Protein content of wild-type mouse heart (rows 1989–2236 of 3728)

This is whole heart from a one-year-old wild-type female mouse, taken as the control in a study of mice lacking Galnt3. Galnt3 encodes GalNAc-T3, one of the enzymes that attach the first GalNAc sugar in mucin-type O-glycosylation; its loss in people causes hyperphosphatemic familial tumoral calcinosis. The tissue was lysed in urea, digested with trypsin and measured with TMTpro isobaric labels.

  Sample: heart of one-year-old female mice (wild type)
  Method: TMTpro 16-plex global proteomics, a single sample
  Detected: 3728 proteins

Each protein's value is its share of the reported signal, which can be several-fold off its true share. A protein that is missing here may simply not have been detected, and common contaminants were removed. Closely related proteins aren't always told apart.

Gene	Name	Abundance (ppm)
Tpp1	Tripeptidyl-peptidase 1	32
Psmb10	Proteasome subunit beta type-10	32
Sbf1	Myotubularin-related protein 5	32
Ppp1r9b	Neurabin-2	32
Atxn2l	Ataxin-2-like protein	32
Rapgef2	Rap guanine nucleotide exchange factor 2	32
Bag6	Large proline-rich protein BAG6	32
Acot3	Acyl-coenzyme A thioesterase 3	32
Abcf2	ATP-binding cassette sub-family F member 2	32
Pin1	Peptidyl-prolyl cis-trans isomerase NIMA-interacting 1	32
Prune1	Exopolyphosphatase PRUNE1	31
Qsox1	Sulfhydryl oxidase 1	31
Mtcl3	Microtubule cross-linking factor 3	31
Arl2	ADP-ribosylation factor-like protein 2	31
Faf1	FAS-associated factor 1	31
Acsm3	Acyl-coenzyme A synthetase ACSM3, mitochondrial	31
Tm9sf3	Transmembrane 9 superfamily member 3	31
Ptbp3	Polypyrimidine tract-binding protein 3	31
Snrpd2	Small nuclear ribonucleoprotein Sm D2	31
Gp1ba	Platelet glycoprotein Ib alpha chain	31
Pitpnb	Phosphatidylinositol transfer protein beta isoform	31
Synj2bp	Synaptojanin-2-binding protein	31
Hopx	Homeodomain-only protein	31
Alox12	Polyunsaturated fatty acid lipoxygenase ALOX12	31
Emc8	ER membrane protein complex subunit 8	31
Tbcd	Tubulin-specific chaperone D	31
Ncbp2	Nuclear cap-binding protein subunit 2	31
P01631	Ig kappa chain V-II region 26-10	31
Ube3a	Ubiquitin-protein ligase E3A	31
Scg2	Secretogranin-2	31
Kbtbd11	Kelch repeat and BTB domain-containing protein 11	31
Htt	Huntingtin	31
Tsg101	Tumor susceptibility gene 101 protein	31
Nup133	Nuclear pore complex protein Nup133	31
Uba5	Ubiquitin-like modifier-activating enzyme 5	31
Rufy1	RUN and FYVE domain-containing protein 1	31
Vps39	Vam6/Vps39-like protein	31
Tapt1	Transmembrane anterior posterior transformation protein 1	31
Ifi204	Interferon-activable protein 204	31
Cops7a	COP9 signalosome complex subunit 7a	31
Sec23ip	SEC23-interacting protein	30
Luc7l3	Luc7-like protein 3	30
Tmx2	Thioredoxin-related transmembrane protein 2	30
Nup155	Nuclear pore complex protein Nup155	30
Coa3	Cytochrome c oxidase assembly factor 3 homolog, mitochondrial	30
Mvd	Diphosphomevalonate decarboxylase	30
Lrrfip1	Leucine-rich repeat flightless-interacting protein 1	30
Aprt	Adenine phosphoribosyltransferase	30
Fuom	Fucose mutarotase	30
Csk	Tyrosine-protein kinase CSK	30
Cope	Coatomer subunit epsilon	30
Jam3	Junctional adhesion molecule C	30
Mien1	Migration and invasion enhancer 1	30
Lmbrd2	G-protein coupled receptor-associated protein LMBRD2	30
Usp19	Ubiquitin carboxyl-terminal hydrolase 19	30
Clpx	ATP-dependent clpX-like chaperone, mitochondrial	30
Enpp4	Bis(5'-adenosyl)-triphosphatase enpp4	30
Opa3	Optic atrophy 3 protein homolog	30
Nmnat3	Nicotinamide/nicotinic acid mononucleotide adenylyltransferase 3	30
Naaa	N-acylethanolamine-hydrolyzing acid amidase	30
Nsdhl	Sterol-4-alpha-carboxylate 3-dehydrogenase, decarboxylating	30
Abca8b	ABC-type organic anion transporter ABCA8B	30
Elmo1	Engulfment and cell motility protein 1	30
P4ha1	Prolyl 4-hydroxylase subunit alpha-1	30
Nup160	Nuclear pore complex protein Nup160	30
Dip2b	Disco-interacting protein 2 homolog B	30
Cyp3a13	Cytochrome P450 3A13	29
Tmx1	Thioredoxin-related transmembrane protein 1	29
Abr	Active breakpoint cluster region-related protein	29
Ehbp1	EH domain-binding protein 1	29
Madd	MAP kinase-activating death domain protein	29
Selenof	Selenoprotein F	29
Capn5	Calpain-5	29
Sun2	SUN domain-containing protein 2	29
Lrrc47	Leucine-rich repeat-containing protein 47	29
Dazap1	DAZ-associated protein 1	29
Arf6	ADP-ribosylation factor 6	29
Rpa1	Replication protein A 70 kDa DNA-binding subunit	29
Mpo	Myeloperoxidase	29
Fggy	FGGY carbohydrate kinase domain-containing protein	29
Ube2d3	Ubiquitin-conjugating enzyme E2 D3	29
Specc1	Cytospin-B	29
Atg4b	Cysteine protease ATG4B	29
Retsat	All-trans-retinol 13,14-reductase	29
Stx5	Syntaxin-5	29
Cd9	CD9 antigen	29
Vcam1	Vascular cell adhesion protein 1	29
Nbea	Neurobeachin	29
Epdr1	Mammalian ependymin-related protein 1	29
Lypla2	Acyl-protein thioesterase 2	29
Ssr1	Translocon-associated protein subunit alpha	29
Supv3l1	ATP-dependent RNA helicase SUPV3L1, mitochondrial	29
Lgals9	Galectin-9	29
Chmp4b	Charged multivesicular body protein 4b	29
Ap3m1	AP-3 complex subunit mu-1	29
Tmed4	Transmembrane emp24 domain-containing protein 4	28
Kras	GTPase KRas	28
Ddrgk1	DDRGK domain-containing protein 1	28
Umps	Uridine 5'-monophosphate synthase	28
Ipo4	Importin-4	28
Ik	Protein Red	28
H2-Q10	H-2 class I histocompatibility antigen, Q10 alpha chain	28
Nop58	Nucleolar protein 58	28
Rap1a	Ras-related protein Rap-1A	28
Gmppb	Mannose-1-phosphate guanylyltransferase catalytic subunit beta	28
Lmod1	Leiomodin-1	28
Xrn2	5'-3' exoribonuclease 2	28
Chd4	Chromodomain-helicase-DNA-binding protein 4	28
Hmox2	Heme oxygenase 2	28
Cggbp1	CGG triplet repeat-binding protein 1	28
Azgp1	Zinc-alpha-2-glycoprotein	28
Rmdn2	Regulator of microtubule dynamics protein 2	28
E0CYV9	Uncharacterized protein C4orf54 homolog	28
Syk	Tyrosine-protein kinase SYK	28
Optn	Optineurin	28
Mcur1	Mitochondrial calcium uniporter regulator 1	28
Cad	Multifunctional protein CAD	28
Cacna1s	Voltage-dependent L-type calcium channel subunit alpha-1S	28
Kpna4	Importin subunit alpha-3	28
Ctps1	CTP synthase 1	28
Acsm5	Acyl-coenzyme A synthetase ACSM5, mitochondrial	28
Hectd3	E3 ubiquitin-protein ligase HECTD3	28
Mrpl24	Large ribosomal subunit protein uL24m	28
Skt	Sickle tail protein	28
Dpp4	Dipeptidyl peptidase 4	28
Cpq	Carboxypeptidase Q	28
Stxbp5	Syntaxin-binding protein 5	28
Dock1	Dedicator of cytokinesis protein 1	28
Tbca	Tubulin-specific chaperone A	28
Mecp2	Methyl-CpG-binding protein 2	28
Fcgrt	IgG receptor FcRn large subunit p51	28
Cavin3	Caveolae-associated protein 3	27
Wdr5	WD repeat-containing protein 5	27
Actl6a	Actin-like protein 6A	27
Ccdc8	Coiled-coil domain-containing protein 8 homolog	27
Zbtb8os	Protein archease	27
Src	Proto-oncogene tyrosine-protein kinase Src	27
Paip1	Polyadenylate-binding protein-interacting protein 1	27
Mrps9	Small ribosomal subunit protein uS9m	27
Cgnl1	Cingulin-like protein 1	27
Scly	Selenocysteine lyase	27
Rer1	Protein RER1	27
Grk2	Beta-adrenergic receptor kinase 1	27
Tmem11	Transmembrane protein 11, mitochondrial	27
Pitpnm1	Membrane-associated phosphatidylinositol transfer protein 1	27
Rcc1	Regulator of chromosome condensation	27
Surf1	Surfeit locus protein 1	27
Mrps23	Small ribosomal subunit protein mS23	27
Mthfs	5-formyltetrahydrofolate cyclo-ligase	27
Ddx39a	ATP-dependent RNA helicase DDX39A	27
Yars2	Tyrosine--tRNA ligase, mitochondrial	27
S100a4	Protein S100-A4	27
Klc2	Kinesin light chain 2	27
Farp1	FERM, ARHGEF and pleckstrin domain-containing protein 1	27
Sec63	Translocation protein SEC63 homolog	27
Ambp	Protein AMBP	27
Abhd12	Lysophosphatidylserine lipase ABHD12	27
Cdc5l	Cell division cycle 5-like protein	27
Fau	Ubiquitin-like FUBI-ribosomal protein eS30 fusion protein	27
Git1	ARF GTPase-activating protein GIT1	27
Mrc1	Macrophage mannose receptor 1	27
Nolc1	Nucleolar and coiled-body phosphoprotein 1	27
Ngef	Ephexin-1	26
Inpp4a	Inositol polyphosphate-4-phosphatase type I A	26
Ptk2b	Protein-tyrosine kinase 2-beta	26
Ampd3	AMP deaminase 3	26
S100a13	Protein S100-A13	26
Bclaf1	Bcl-2-associated transcription factor 1	26
Eefsec	Selenocysteine-specific elongation factor	26
Cfp	Properdin	26
Isyna1	Inositol-3-phosphate synthase 1	26
Gmppa	Mannose-1-phosphate guanylyltransferase regulatory subunit alpha	26
Lgals4	Galectin-4	26
Gsk3a	Glycogen synthase kinase-3 alpha	26
Dcun1d1	DCN1-like protein 1	26
Ciapin1	Anamorsin	26
Pdcd6	Programmed cell death protein 6	26
Zc3h13	Zinc finger CCCH domain-containing protein 13	26
Nck2	Cytoplasmic protein NCK2	26
Mrps22	Small ribosomal subunit protein mS22	26
Slc30a1	Proton-coupled zinc antiporter SLC30A1	26
Itfg1	T-cell immunomodulatory protein	26
Bag1	BAG family molecular chaperone regulator 1	26
Fkbp8	Peptidyl-prolyl cis-trans isomerase FKBP8	26
Timm23	Mitochondrial import inner membrane translocase subunit Tim23	26
Acss2	Acetyl-coenzyme A synthetase, cytoplasmic	26
Tnfaip8	Tumor necrosis factor alpha-induced protein 8	26
Aldh1a2	Retinal dehydrogenase 2	26
Cnpy2	Protein canopy homolog 2	26
Nudt16	U8 snoRNA-decapping enzyme	26
Taok3	Serine/threonine-protein kinase TAO3	26
Ltbp1	Latent-transforming growth factor beta-binding protein 1	26
Ptbp2	Polypyrimidine tract-binding protein 2	26
Ndufaf1	Complex I intermediate-associated protein 30, mitochondrial	25
Galk2	N-acetylgalactosamine kinase	25
Lancl1	Glutathione S-transferase LANCL1	25
Myzap	Myocardial zonula adherens protein	25
Chp1	Calcineurin B homologous protein 1	25
Sipa1l1	Signal-induced proliferation-associated 1-like protein 1	25
Sdf2l1	Stromal cell-derived factor 2-like protein 1	25
Akr1e2	1,5-anhydro-D-fructose reductase	25
Mcts1	Malignant T-cell-amplified sequence 1	25
Ube2i	SUMO-conjugating enzyme UBC9	25
Rasip1	Ras-interacting protein 1	25
Aarsd1	Alanyl-tRNA editing protein Aarsd1	25
Sf3a3	Splicing factor 3A subunit 3	25
Cacna2d2	Voltage-dependent calcium channel subunit alpha-2/delta-2	25
Pik3r4	Phosphoinositide 3-kinase regulatory subunit 4	25
Gripap1	GRIP1-associated protein 1	25
Tomm22	Mitochondrial import receptor subunit TOM22 homolog	25
Rnf213	E3 ubiquitin-protein ligase RNF213	25
Ankrd28	Serine/threonine-protein phosphatase 6 regulatory ankyrin repeat subunit A	25
Gfer	FAD-linked sulfhydryl oxidase ALR	25
Arhgap26	Rho GTPase-activating protein 26	25
Fem1al	Protein fem-1 homolog A-like	25
Trmt1l	tRNA (guanine(27)-N(2))-dimethyltransferase	25
Ehbp1l1	EH domain-binding protein 1-like protein 1	25
Mrpl46	Large ribosomal subunit protein mL46	25
Gusb	Beta-glucuronidase	25
Ergic1	Endoplasmic reticulum-Golgi intermediate compartment protein 1	25
Parp3	Protein mono-ADP-ribosyltransferase PARP3	25
Snx18	Sorting nexin-18	25
Hdac2	Histone deacetylase 2	25
Cdk5rap3	CDK5 regulatory subunit-associated protein 3	25
Ap1s1	AP-1 complex subunit sigma-1A	25
Aspdh	Aspartate dehydrogenase domain-containing protein	25
Mapk3	Mitogen-activated protein kinase 3	25
Hsbp1	Heat shock factor-binding protein 1	25
Ubxn6	UBX domain-containing protein 6	25
Arhgef6	Rho guanine nucleotide exchange factor 6	25
Esam	Endothelial cell-selective adhesion molecule	25
Son	Protein SON	25
Serpina10	Protein Z-dependent protease inhibitor	25
Arhgap17	Rho GTPase-activating protein 17	25
Erlin1	Erlin-1	25
Mink1	Misshapen-like kinase 1	25
Copz1	Coatomer subunit zeta-1	25
Slc9a1	Sodium/hydrogen exchanger 1	25
Vps36	Vacuolar protein-sorting-associated protein 36	25
Svil	Supervillin	25
Nasp	Nuclear autoantigenic sperm protein	25
Prdx4	Peroxiredoxin-4	25
Lifr	Leukemia inhibitory factor receptor	25
Ptprj	Receptor-type tyrosine-protein phosphatase eta	25
Abcb6	ATP-binding cassette sub-family B member 6	24
Mia2	Melanoma inhibitory activity protein 2	24
Ap3b2	AP-3 complex subunit beta-2	24
Ccz1	Vacuolar fusion protein CCZ1 homolog	24